## erh-1 Enhancer of rudimentary homolog, Caenorhabditis elegans

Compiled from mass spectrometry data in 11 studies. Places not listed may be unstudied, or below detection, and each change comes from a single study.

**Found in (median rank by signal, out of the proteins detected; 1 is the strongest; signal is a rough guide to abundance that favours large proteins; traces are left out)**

* whole organism	#1600 of 4500 (3 studies, 1000 to 1700)
* whole body	#1900 of 5100 (3 studies, 1500 to 2500)
* embryo	#1300 of 1900 (1 study)
* gonad	#1700 of 2500 (1 study)
* whole animal	#2900 of 4300 (1 study)
* young adult	#3300 of 4900 (1 study)

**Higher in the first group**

* day 6 vs day 0, wild type, in insoluble protein aggregates from Caenorhabditis elegans: 1.8-fold (n=3)

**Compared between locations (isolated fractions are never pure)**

* gonad vs intestine, tissue pooled from five worms, in Caenorhabditis elegans: 3.8-fold higher (n=4)